**TCDM_00422 (Syntaxin 5) in Trypanosoma cruzi**

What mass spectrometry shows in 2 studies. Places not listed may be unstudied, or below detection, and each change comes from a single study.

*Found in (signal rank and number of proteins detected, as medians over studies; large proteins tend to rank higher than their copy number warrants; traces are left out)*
cultured cells (Trypanosoma cruzi with Rattus norvegicus) | #1200 of 3100 (1 study)
cultured cells | #1500 of 3400 (2 studies, 1400 to 1600)

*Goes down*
metacyclic trypomastigotes vs epimastigotes [Trypanosoma cruzi Sylvio X10 metacyclic trypomastigotes purified from culture vs Trypanosoma cruzi Sylvio X10 epimastigotes from axenic culture]: 1.7× (n=4)